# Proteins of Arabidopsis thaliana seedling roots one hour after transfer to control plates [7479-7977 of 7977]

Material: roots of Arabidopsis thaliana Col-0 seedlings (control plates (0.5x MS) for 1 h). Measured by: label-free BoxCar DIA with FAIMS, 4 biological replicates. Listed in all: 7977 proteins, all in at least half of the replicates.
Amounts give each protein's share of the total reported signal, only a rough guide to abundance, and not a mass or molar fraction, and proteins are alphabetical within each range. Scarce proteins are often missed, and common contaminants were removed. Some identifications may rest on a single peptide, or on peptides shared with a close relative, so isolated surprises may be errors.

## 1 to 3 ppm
Id,Description
2ODDC23.3,Homoarginine-6-hydroxylase 2-ODD-C23.3
AAPT1,Choline/ethanolaminephosphotransferase 1
AFB3,Protein AUXIN SIGNALING F-BOX 3
AFP2,Ninja-family protein AFP2
APC6,Anaphase-promoting complex subunit 6
ARPC5A,Actin-related protein 2/3 complex subunit 5A
ASHH1,Histone-lysine N-methyltransferase ASHH1
At1g01440,(thale cress) hypothetical protein
At1g01630,Sec14p-like phosphatidylinositol transfer family protein
AT1G04140,Transducin family protein / WD-40 repeat family protein
AT1G04830,Ypt/Rab-GAP domain of gyp1p superfamily protein
At1g08315,ARM repeat superfamily protein
AT1G13920,Remorin family protein
At1g14450/At2g02510,NADH dehydrogenase [ubiquinone] 1 beta subcomplex subunit 3-B
At1g22250,F16L1.2 protein
At1g24290,AAA-type ATPase family protein
AT1G29220,transcriptional regulator family protein
AT1G29800,RING/FYVE/PHD-type zinc finger family protein
At1g30990,Polyketide cyclase/dehydrase and lipid transport superfamily protein
At1g31760,SWIB/MDM2 domain superfamily protein
AT1G32920,At1g32920/F9L11_25
AT1G45688.1,transmembrane protein
At1g48930,Endoglucanase 5
At1g49470,transmembrane epididymal protein (DUF716)
AT1G50260.1,N-terminal-transmembrane-C2 domain type 5.1
AT1G51720,Amino acid dehydrogenase family protein
At1g56220,Dormancy-associated protein homolog 3
AT1G58025,DNA-binding bromodomain-containing protein
At1g61360,G-type lectin S-receptor-like serine/threonine-protein kinase At1g61360
AT1G64385,transmembrane protein
At1g64500,Glutaredoxin family protein
AT1G65280,DNAJ heat shock N-terminal domain-containing protein
AT1G65985,transmembrane protein%2C putative (DUF247)
AT1G66510,AAR2 protein family
At1g69526,S-adenosyl-L-methionine-dependent methyltransferases superfamily protein
At1g71790,F-actin-capping protein subunit beta
At1g73400,"Pentatricopeptide repeat-containing protein At1g73400, mitochondrial"
At1g73920,alpha/beta-Hydrolases superfamily protein
At1g74300,alpha/beta-Hydrolases superfamily protein
AT1G74675,transmembrane protein
At1g76280,Pentatricopeptide repeat-containing protein At1g76280
AT1G77700,Pathogenesis-related thaumatin superfamily protein
At1g79390,centrosomal protein
AT2G01710.1,Chaperone DnaJ-domain superfamily protein
At2g16595,Translocon-associated protein (TRAP)%2C alpha subunit
AT2G18850,SET domain-containing protein
At2g19385,zinc ion binding protein
AT2G20960,phospholipase-like protein (PEARLI 4) family protein
At2g21560,nucleolar-like protein
AT2G26210,Ankyrin repeat family protein
At2g31150,ATP binding / ATPase
At2g32000,DNA topoisomerase 3-beta
At2g32380,Transmembrane protein 97%2C Putative
AT2G32840,proline-rich family protein
At2g33400,FK506-binding nuclear-like protein
At2g35790,transmembrane protein
At2g37110,PLAC8 family protein
At2g48020,Sugar transporter ERD6-like 7
AT3G01380,sulfatase and phosphatidylinositolglycan class N domain-containing protein
At3g07000,Cysteine/Histidine-rich C1 domain family protein
AT3G09140,DUF674 family protein
AT3G10770,Single-stranded nucleic acid binding R3H protein
At3g13020,hAT transposon superfamily protein
AT3G13225.1,WW domain-containing protein
At3g13410,2-C-methyl-D-erythritol 4-phosphate cytidylyltransferase
AT3G14830,epstein-barr nuclear antigen
AT3G15680,Ran BP2/NZF zinc finger-like superfamily protein
At3g17160,At3g17160
At3g17780,B-cell receptor-associated-like protein
At3g18640,Zinc finger CCCH domain-containing protein 38
AT3G19430,late embryogenesis abundant protein-related / LEA protein-like protein
AT3G21215,RNA-binding (RRM/RBD/RNP motifs) family protein
AT3G22120,cell wall-plasma membrane linker protein
AT3G25840,Protein kinase superfamily protein
AT3G29170,transmembrane protein (DUF872)
At3g48020,(thale cress) hypothetical protein
AT3G51640,stress response NST1-like protein
AT3G51750,Uncharacterized protein
AT3G57570,ARM repeat superfamily protein
At3g62615,Uncharacterized protein
At4g01350,Cysteine/Histidine-rich C1 domain family protein
AT4G01860,Transducin family protein / WD-40 repeat family protein
At4g03230,G-type lectin S-receptor-like serine/threonine-protein kinase At4g03230
At4g04260/EBS,Chromatin remodeling protein At4g04260
At4g13220,transmembrane protein
At4g15990,(thale cress) hypothetical protein
AT4G17010.1,transcription factor IIIB
AT4G19160,transglutaminase family protein
At4g23540,ARM repeat superfamily protein
AT4G24610,pesticidal crystal cry8Ba protein
At4g26820,GrpE-like protein
At4g27120,DDRGK domain-containing protein 1
At4g34880,Probable amidase At4g34880
AT4G35110,phospholipase-like protein (PEARLI 4) family protein
At4g35530,phosphatidylinositolglycan-like protein
At4g37300,maternal effect embryo arrest 59
AT4G37820,transmembrane protein
AT5G04480.1,UDP-Glycosyltransferase superfamily protein
At5g05400,Putative disease resistance protein At5g05400
At5g07820,Plant calmodulin-binding protein-like protein
AT5G08190.1,nuclear factor Y%2C subunit B12
AT5G10630,Translation elongation factor EF1A/initiation factor IF2gamma family protein
AT5G11380,1-deoxy-D-xylulose 5-phosphate synthase 3
AT5G19900,PRLI-interacting factor
At5g20050,Probable receptor-like protein kinase At5g20050
At5g22580,Stress-response A/B barrel domain-containing protein At5g22580
AT5G23100.1,MIZU-KUSSEI-like protein (Protein of unknown function%2C DUF617)
At5g23680,Sterile alpha motif (SAM) domain-containing protein
AT5G24165,(thale cress) hypothetical protein
At5g25820,Exostosin family protein
At5g26760,Putative RNA polymerase II subunit B1 CTD phosphatase RPAP2 homolog
At5g35560,DENN (AEX-3) domain-containing protein
At5g36290,GDT1-like protein 3
AT5G38340.1,Disease resistance protein (TIR-NBS-LRR class) family
AT5G43250.1,nuclear factor Y%2C subunit C13
AT5G45310,coiled-coil protein
At5g46420,16S rRNA processing protein RimM family
AT5G47830,At5g47830
At5g48800,BTB/POZ domain-containing protein At5g48800
At5g51010,Rubredoxin-like superfamily protein
At5g51510,jagunal-like protein
At5g55140,ribosomal protein L30 family protein
AT5G56220,P-loop containing nucleoside triphosphate hydrolases superfamily protein
AT5G57960.1,GTP-binding protein%2C HflX
AT5G58210.1,hydroxyproline-rich glycoprotein family protein
At5g58620,Zinc finger CCCH domain-containing protein 66
AT5G58660.2,2-oxoglutarate (2OG) and Fe(II)-dependent oxygenase superfamily protein
At5g59460,scarecrow-like transcription factor 11 (SCL11)
At5g63000,Mitochondrial import inner membrane translocase subunit Tim17/Tim22/Tim23 family protein
AT5G63040.1,transmembrane protein
At5g63830,HIT-type Zinc finger family protein
At5g65205,NAD(P)-binding Rossmann-fold superfamily protein
AT5G65440,transmembrane protein
At5g65687,Probable sphingolipid transporter spinster homolog 1
ATG8G,Autophagy-related protein 8g
ATHB-15,Homeobox-leucine zipper protein ATHB-15
ATX4,Histone-lysine N-methyltransferase ATX4
BCA6,"Beta carbonic anhydrase 6, mitochondrial"
BLH10,BEL1-like homeodomain protein 10
BPC7,Protein BASIC PENTACYSTEINE7
BZIP25,Basic leucine zipper 25
BZIP29,bZIP transcription factor 29
CABIN1,Calcineurin-binding protein 1
CAR8,Protein C2-DOMAIN ABA-RELATED 8
CBL2,Calcineurin B-like protein 2
CCB1,"Protein COFACTOR ASSEMBLY OF COMPLEX C SUBUNIT B CCB1, chloroplastic"
CHI,Endochitinase CHI
CKL1,Casein kinase 1-like protein 1
CKS1,Cyclin-dependent kinases regulatory subunit 1
CML18,Probable calcium-binding protein CML18
COAC2,Mitochondrial carrier protein CoAc2
CPL4,RNA polymerase II C-terminal domain phosphatase-like 4
CRK1,CDPK-related kinase 1
CRK34,Cysteine-rich receptor-like protein kinase 34
CRY1,Cryptochrome-1
CURT1B,"Protein CURVATURE THYLAKOID 1B, chloroplastic"
CUT1,3-ketoacyl-CoA synthase 6
CYP710A4,Cytochrome P450 710A4
CYP82C2,Xanthotoxin 5-hydroxylase CYP82C2
CYSTM12,Protein CYSTEINE-RICH TRANSMEMBRANE MODULE 12
D6PKL2,Serine/threonine-protein kinase D6PKL2
DALL4,"Phospholipase A1-Igamma1, chloroplastic"
DEGP8,"Protease Do-like 8, chloroplastic"
DGAT2,Diacylglycerol O-acyltransferase 2
DOF2.5,Dof zinc finger protein DOF2.5
DPB,Transcription factor-like protein DPB
DTX15,Protein DETOXIFICATION 15
ECI1,"Enoyl-CoA delta isomerase 1, peroxisomal"
EDR1,Serine/threonine-protein kinase EDR1
EDR4,Protein ENHANCED DISEASE RESISTANCE 4
EMB2453,"Pentatricopeptide repeat-containing protein At4g39620, chloroplastic"
ERCC1,DNA excision repair protein ERCC-1
ETL1,Protein CHROMATIN REMODELING 19
FBA5,"Fructose-bisphosphate aldolase 5, cytosolic"
FBL15,F-box/LRR-repeat protein 15
FH4,Formin-like protein 4
FPGS2,Folylpolyglutamate synthase
FRS8,Protein FAR1-RELATED SEQUENCE 8
GDPDL5,Glycerophosphodiester phosphodiesterase GDPDL5
GIP1L,GBF-interacting protein 1-like
GLCAT14B,Beta-glucuronosyltransferase GlcAT14B
GMT1,Glycosylinositol phosphorylceramide mannosyl transferase 1
GT19,Probable xyloglucan galactosyltransferase GT19
GTE3,"Transcription factor GTE3, chloroplastic"
HAB2,Protein phosphatase 2C 7
HEN1,Small RNA 2'-O-methyltransferase
HIPP06,Heavy metal-associated isoprenylated plant protein 6
HSFB2B,Heat stress transcription factor B-2b
HSFC1,Heat stress transcription factor C-1
HVA22A,HVA22-like protein a
HVT1,DExH-box ATP-dependent RNA helicase DExH6
IPCS1,Phosphatidylinositol:ceramide inositolphosphotransferase 1
IQD9,Protein IQ-DOMAIN 9
KCS11,3-ketoacyl-CoA synthase 11
KIN7L,"Kinesin-like protein KIN-7L, chloroplastic"
KIP,Protein KINKY POLLEN
KTN80.2,Katanin p80 WD40 repeat-containing subunit B1 homolog KTN80.2
KTN80.4,Katanin p80 WD40 repeat-containing subunit B1 homolog KTN80.4
LCAT4,Lecithin-cholesterol acyltransferase-like 4
LEA46,Late embryogenesis abundant protein 46
LECRK71,L-type lectin-domain containing receptor kinase VII.1
LECRK72,Probable L-type lectin-domain containing receptor kinase VII.2
LOH3,Ceramide synthase 1 LOH3
LOX2,"Lipoxygenase 2, chloroplastic"
LOX6,"Lipoxygenase 6, chloroplastic"
LTI65,Low-temperature-induced 65 kDa protein
LTPG1,Non-specific lipid transfer protein GPI-anchored 1
LUL2,Probable E3 ubiquitin-protein ligase LUL2
MBS1,Protein METHYLENE BLUE SENSITIVITY 1
MCM9,Probable DNA helicase MCM9
MED22B/MED22A,Mediator of RNA polymerase II transcription subunit 22b
MED27,Mediator of RNA polymerase II transcription subunit 27
MED4,Mediator of RNA polymerase II transcription subunit 4
MFT,Protein MOTHER of FT and TFL1
MOS4,Pre-mRNA-splicing factor SPF27 homolog
MTPA2,Metal tolerance protein A2
NPF2.7,Protein NRT1/ PTR FAMILY 2.7
NRG2,Nitrate regulatory gene2 protein
OBAP2A,Oil body-associated protein 2A
PCMP-H17,Pentatricopeptide repeat-containing protein At5g44230
PCMP-H37,"Pentatricopeptide repeat-containing protein At2g01510, mitochondrial"
PCMP-H69,"Pentatricopeptide repeat-containing protein At1g56690, mitochondrial"
PER8,Peroxidase 8
PHL,Protein PHYTOCHROME-DEPENDENT LATE-FLOWERING
PHOX3,Protein PHOX3
PIX13,Probable serine/threonine-protein kinase PIX13
PPD5,"PsbP domain-containing protein 5, chloroplastic"
PRP40C,Pre-mRNA-processing protein 40C
PSAO,Photosystem I subunit O
PSBR,"Photosystem II 10 kDa polypeptide, chloroplastic"
PSD1,"Phosphatidylserine decarboxylase proenzyme 1, mitochondrial"
PSRP5,Large ribosomal subunit protein cL37
PSS1,CDP-diacylglycerol--serine O-phosphatidyltransferase 1
PUB16,U-box domain-containing protein 16
PUB33,U-box domain-containing protein 33
RALFL32,Protein RALF-like 32
RH1,DEAD-box ATP-dependent RNA helicase 1
RID3,Protein ROOT INITIATION DEFECTIVE 3
RKD1,Protein RKD1
RLP4,Receptor-like protein 4
RPL35D,Large ribosomal subunit protein uL29w
RPS21B/RPS21C,Small ribosomal subunit protein eS21z
S1FA3,DNA-binding protein S1FA3
SAMC1,"S-adenosylmethionine carrier 1, chloroplastic/mitochondrial"
SAP2,Zinc finger A20 and AN1 domain-containing stress-associated protein 2
SAUR50,Auxin-responsive protein SAUR50
SCPL31,Serine carboxypeptidase-like 31
SHB,SH2 domain-containing protein B
SIS8,Probable serine/threonine-protein kinase SIS8
SK1,"Shikimate kinase 1, chloroplastic"
SKI3,Tetratricopeptide repeat protein SKI3
SKM1,Leucine-rich repeat receptor-like serine/threonine-protein kinase SKM1
SNAT2,"GCN5-related N-acetyltransferase 1, chloroplastic"
SRFR1,Suppressor of RPS4-RLD 1
SS3,"Starch synthase 3, chloroplastic/amyloplastic"
STR4,"Rhodanese-like domain-containing protein 4, chloroplastic"
SUC2,Sucrose transport protein SUC2
SUC3,Sucrose transport protein SUC3
SUD1,Probable E3 ubiquitin ligase SUD1
SUVR2,Probable inactive histone-lysine N-methyltransferase SUVR2
TAF4B,Transcription initiation factor TFIID subunit 4b
TBL37,Protein trichome birefringence-like 37
TERC,"Thylakoid membrane protein TERC, chloroplastic"
TGG2,Myrosinase 2
TOM40-2,Probable mitochondrial import receptor subunit TOM40-2
TRAF1A,TNF receptor-associated factor homolog 1a
TRAF1B,TNF receptor-associated factor homolog 1b
UBP23,Ubiquitin carboxyl-terminal hydrolase 23
UGT84A2,UDP-glycosyltransferase 84A2
VP22-1,Vacuolar protein sorting-associated protein 22 homolog 1
VQ9,VQ motif-containing protein 9
WAP,WPP domain-associated protein
WIP3,WPP domain-interacting protein 3
WRKY6,WRKY transcription factor 6
XK1,D-ribulose kinase
XLG2,Extra-large guanine nucleotide-binding protein 2
XTH14,Xyloglucan endotransglucosylase/hydrolase protein 14
ZFP5,Zinc finger protein 5

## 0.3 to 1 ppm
Gene or accession,Name
4CL3,4-coumarate--CoA ligase 3
4CLL6,4-coumarate--CoA ligase-like 6
ABCI17,ABC transporter I family member 17
ACER,Alkaline ceramidase
ACP3,"Acyl carrier protein 3, chloroplastic"
ACS7,1-aminocyclopropane-1-carboxylate synthase 7
ADF8,Actin-depolymerizing factor 8
AHL3,AT-hook motif nuclear-localized protein 3
ALKBH1C,DNA N(6)-methyladenine demethylase ALKBH1C
APC11,Anaphase-promoting complex subunit 11
APL/PHL12/PHL2/…,Myb family transcription factor APL
APRL5,5'-adenylylsulfate reductase-like 5
ASK8/ASK9,SKP1-like protein 8
At1g12380,DUF7963 domain-containing protein
At1g16630,transmembrane protein
At1g18560,BED zinc finger and hAT dimerization domain-containing protein
AT1G18610,Galactose oxidase/kelch repeat superfamily protein
At1g23750,Nucleic acid-binding%2C OB-fold-like protein
At1g45110,Tetrapyrrole (Corrin/Porphyrin) Methylase
At1g51550,F-box/kelch-repeat protein At1g51550
AT1G54920,Uncharacterized protein At1g54920
At1g56290,CwfJ-like family protein
AT1G57680,plasminogen activator inhibitor
AT1G58110,Basic-leucine zipper (bZIP) transcription factor family protein
AT1G68185,Ubiquitin-like superfamily protein
AT2G03810,18S pre-ribosomal assembly protein gar2-like protein
At2g19340,Oligosaccharyltransferase complex/magnesium transporter family protein
At2g25590,Plant Tudor-like protein
AT2G37540,NAD(P)-binding Rossmann-fold superfamily protein
At2g40090,Putative ABC1 protein At2g40090
At3g08620,KH domain-containing protein At3g08620
AT3G09080,Transducin/WD40 repeat-like superfamily protein
AT3G17750.1,Protein kinase superfamily protein
At3g20100,cytochrome P450%2C family 705%2C subfamily A%2C polypeptide 19
At3g20650,mRNA cap guanine-N(7) methyltransferase 1
At3g22430,RNA recognition motif XS domain protein
At3g22670,"Pentatricopeptide repeat-containing protein At3g22670, mitochondrial"
AT3G23910,reverse transcriptase-like protein
At3g43230,RING/FYVE/PHD-type zinc finger family protein
AT3G44690,Uncharacterized protein
At3g45090,P-loop NTPase domain-containing protein LPA1 homolog 2
At3g49601,pre-mRNA-splicing factor
At3g52920,transcriptional activator (DUF662)
At3g63050,Uncharacterized protein
At3g63540,"Thylakoid lumenal 19 kDa protein, chloroplastic"
AT4G14650.1,hypothetical protein
At4g19440,"Pentatricopeptide repeat-containing protein At4g19440, chloroplastic"
AT4G25070,caldesmon-like protein
AT4G30100,P-loop containing nucleoside triphosphate hydrolases superfamily protein
AT4G32210.1,succinate dehydrogenase 3-2
At4g36700,Vicilin-like seed storage protein At4g36700
At4g37310,cytochrome P450%2C family 81%2C subfamily H%2C polypeptide 1
AT4G39270,Leucine-rich repeat protein kinase family protein
AT5G01300,PEBP (phosphatidylethanolamine-binding protein) family protein
At5g04720,Probable disease resistance protein At5g04720
AT5G05640.1,nucleoprotein-like protein
AT5G07940,dentin sialophosphoprotein-like protein
At5g08780,winged-helix DNA-binding transcription factor family protein
At5g15570,Bromodomain transcription factor
AT5G17250.1,Alkaline-phosphatase-like family protein
AT5G23510,Uncharacterized protein
AT5G27395,Mitochondrial inner membrane translocase complex%2C subunit Tim44-related protein
At5g38890,Nucleic acid-binding%2C OB-fold-like protein
At5g38930,Germin-like protein subfamily 1 member 10
AT5G43310.1,COP1-interacting protein-like protein
AT5G48657,defense protein-like protein
At5g49400,zinc knuckle (CCHC-type) family protein
At5g52980,ER-based factor for assembly of V-ATPase
At5g53650,ABC transporter A family protein
AT5G56250.1,hapless 8
AT5G57000,DEAD-box ATP-dependent RNA helicase
At5g57370,U4/U6.U5 small nuclear ribonucleoprotein
At5g59410,Rab5-interacting family protein
At5g59910,Histone H2B.11
ATG18H,Autophagy-related protein 18h
ATG1C,Serine/threonine-protein kinase ATG1c
ATG8H,Autophagy-related protein 8h
ATL40,RING-H2 finger protein ATL40
AVT6E,Amino acid transporter AVT6E
BCB,Blue copper protein
CCME,"Cytochrome c-type biogenesis protein CcmE homolog, mitochondrial"
CER16,Protein ECERIFERUM 16
CIPK12/CIPK19,CBL-interacting serine/threonine-protein kinase 12
CLV1,Receptor protein kinase CLAVATA1
COIL,Coilin
CPN60A2,"Chaperonin 60 subunit alpha 2, chloroplastic"
CRK11,Cysteine-rich receptor-like protein kinase 11
CRK26,Cysteine-rich receptor-like protein kinase 26
DIR23,Dirigent protein 23
DTX27,Protein DETOXIFICATION 27
EXO70C2,Exocyst complex component EXO70C2
FBL10,F-box/LRR-repeat protein 10
FDM1,Factor of DNA methylation 1
FIGL1,ATPase family AAA domain-containing protein FIGL1
FSD2,"Superoxide dismutase [Fe] 2, chloroplastic"
GPL3,GLABROUS1 enhancer-binding protein-like 3
GRP3S,Glycine-rich protein 3 short isoform
HAT3.1,Homeobox protein HAT3.1
HSP23.5,"23.5 kDa heat shock protein, mitochondrial"
HUA1,Zinc finger CCCH domain-containing protein 37
IQM3,IQ domain-containing protein IQM3
KIN5D,Kinesin-like protein KIN-5D
LD,Homeobox protein LUMINIDEPENDENS
LUX,Transcription factor LUX
MAP70.3,Microtubule-associated protein 70-3
MEKK1,Mitogen-activated protein kinase kinase kinase 1
MFP1,MAR-binding filament-like protein 1
MPK9,Mitogen-activated protein kinase 9
MTERF5,"Transcription termination factor MTERF5, chloroplastic"
MURE,"UDP-N-acetylmuramoyl-L-alanyl-D-glutamate--2,6-diaminopimelate ligase MurE homolog, chloroplastic"
ndhS,"NAD(P)H-quinone oxidoreductase subunit S, chloroplastic"
NRP,DCD domain-containing protein NRP
OBAP1A,Oil body-associated protein 1A
OBE4,Protein OBERON 4
OFUT35,O-fucosyltransferase 35
PHYL2.2,Phytolongin Phyl2.2
PIP5K9,Phosphatidylinositol 4-phosphate 5-kinase 9
PIRL1,Plant intracellular Ras-group-related LRR protein 1
PLSP1,Chloroplast processing peptidase
PPL1,"PsbP-like protein 1, chloroplastic"
RANBPM,Ran-binding protein M homolog
RLP45,Receptor-like protein 45
RLP52,Receptor-like protein 52
RPA1C,Replication protein A 70 kDa DNA-binding subunit C
RPL17B,Large ribosomal subunit protein uL22y
rpoC1,DNA-directed RNA polymerase subunit beta'
RPS31,Small ribosomal subunit protein bTHXc
RUK,Serine/threonine-protein kinase RUNKEL
SCPL6,Serine carboxypeptidase-like 6
SHOC1,Protein SHORTAGE IN CHIASMATA 1
SON1,Protein SUPPRESSOR OF NIM1 1
SUVR3,Histone-lysine N-methyltransferase SUVR3
SWEET4,Bidirectional sugar transporter SWEET4
THO5A,THO complex subunit 5A
VTE4,"Tocopherol O-methyltransferase, chloroplastic"
WAV3,E3 ubiquitin-protein ligase WAV3

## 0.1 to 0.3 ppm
Gene or accession,Protein name
AT1G15060,alpha/beta hydrolase family protein
AT1G16850.1,transmembrane protein
AT1G30640,Protein kinase family protein
AT1G56460,HIT zinc finger and PAPA-1-like domain-containing protein
At1g68410,Probable protein phosphatase 2C 15
AT2G42320,nucleolar protein gar2-like protein
At3g05100,S-adenosyl-L-methionine-dependent methyltransferases superfamily protein
At3g46170,NAD(P)-binding Rossmann-fold superfamily protein
AT4G03260.1,Outer arm dynein light chain 1 protein
AT4G23860,PHD finger protein-like protein
At4g39970,Haloacid dehalogenase-like hydrolase domain-containing protein At4g39970
AT5G14020.1,Endosomal targeting BRO1-like domain-containing protein
AT5G17460,glutamyl-tRNA (Gln) amidotransferase subunit C
At5g19151,Uncharacterized protein
At5g50900,ARM repeat superfamily protein
BLH1,BEL1-like homeodomain protein 1
IPSP,Metal-independent phosphoserine phosphatase
IRK,Probable LRR receptor-like serine/threonine-protein kinase IRK
KIWI,RNA polymerase II transcriptional coactivator KIWI
LST8-1,Target of rapamycin complex subunit LST8-1
NPF5.11,Protein NRT1/ PTR FAMILY 5.11
OFUT9,O-fucosyltransferase 9
PBL3,Probable serine/threonine-protein kinase PBL3
PEX16,Peroxisome biogenesis protein 16
PP2C46,Probable protein phosphatase 2C 46
RPS13B,Small ribosomal subunit protein uS15y
SP1L1,Protein SPIRAL1-like 1
TAF15,Transcription initiation factor TFIID subunit 15
TPPB,Trehalose-phosphate phosphatase B

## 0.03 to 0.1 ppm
Id,Name
At1g30545,S-adenosyl-L-methionine-dependent methyltransferase superfamily protein
At1g35660,erythroid differentiation factor-like protein
AT1G71190.1,senescence associated gene 18
IP5P6,Type IV inositol polyphosphate 5-phosphatase 6
ROS3,Protein REPRESSOR OF SILENCING 3
TOR1L1,TORTIFOLIA1-like protein 1

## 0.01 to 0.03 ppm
Gene,Protein
ADA2B,Transcriptional adapter ADA2b
BET12,Bet1-like SNARE 1-2
KIN14M,Kinesin-like protein KIN-14M

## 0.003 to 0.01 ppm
Id,Protein name
ARI10/ARI11,Probable E3 ubiquitin-protein ligase ARI10
AT4G32920,glycine-rich protein
MEE39,Probable LRR receptor-like serine/threonine-protein kinase MEE39
PAC,"Protein PALE CRESS, chloroplastic"
RZ1B,Glycine-rich RNA-binding protein RZ1B
SCAR2,Protein SCAR2

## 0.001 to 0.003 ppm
Id,Description
AT1G77280,kinase with adenine nucleotide alpha hydrolases-like domain-containing protein
AT2G23940,transmembrane protein (DUF788)
At3g02930,"WEB family protein At3g02930, chloroplastic"
AT4G16100.1,heat shock protein%2C putative (DUF789)
At5g16090,RAD23 UV excision repair family protein
CUL2,Cullin-2
CYP95,Peptidyl-prolyl cis-trans isomerase CYP95
POLH,DNA polymerase eta
RRA2,Arabinosyltransferase RRA2
SNL5,Paired amphipathic helix protein Sin3-like 5

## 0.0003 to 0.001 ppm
Id,Protein name
ABF4,ABSCISIC ACID-INSENSITIVE 5-like protein 7
AT1G53180,At1g53180
AT3G10680.1,HSP20-like chaperones superfamily protein
AT3G61490,Pectin lyase-like superfamily protein
At4g24300,Peptidase C50%2C separase
At4g26450,Uncharacterized protein At4g26450
AT5G43200.1,Zinc finger%2C C3HC4 type (RING finger) family protein
AT5G48220,Aldolase-type TIM barrel family protein
At5g54450,KIB1-4 beta-propeller domain-containing protein
CPK31,Calcium-dependent protein kinase 31
FAR3,Fatty acyl-CoA reductase 3
GDU3,Protein GLUTAMINE DUMPER 3
MYC2,Transcription factor MYC2
NAC68,NAC domain-containing protein 68
NOB1,RNA-binding NOB1-like protein
NUDT17,"Nudix hydrolase 17, mitochondrial"
OHP2,"Light-harvesting complex-like protein OHP2, chloroplastic"
TAT3,Probable aminotransferase TAT3

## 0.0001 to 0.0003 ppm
Gene or accession,Protein
AT4G02850.1,phenazine biosynthesis PhzC/PhzF family protein
AT5G11610.1,Exostosin family protein

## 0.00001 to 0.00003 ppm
Symbol,Description
PCMP-E40,"Pentatricopeptide repeat-containing protein At4g32430, mitochondrial"
SKIP1,F-box protein SKIP1

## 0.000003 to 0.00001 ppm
Id,Description
At1g62886,Nucleotide excision repair%2C TFIIH%2C subunit TTDA
AT4G33740,myb-like protein X
PHT1-7,Probable inorganic phosphate transporter 1-7
UPL7,E3 ubiquitin-protein ligase UPL7

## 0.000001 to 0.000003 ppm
Gene,Description
At1g08570,"Thioredoxin-like 1-1, chloroplastic"
At1g66130,NAD(P)-binding Rossmann-fold superfamily protein
EPSIN3,Clathrin interactor EPSIN 3
PCO4,Plant cysteine oxidase 4

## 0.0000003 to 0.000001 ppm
Symbol,Name
MTP11,Metal tolerance protein 11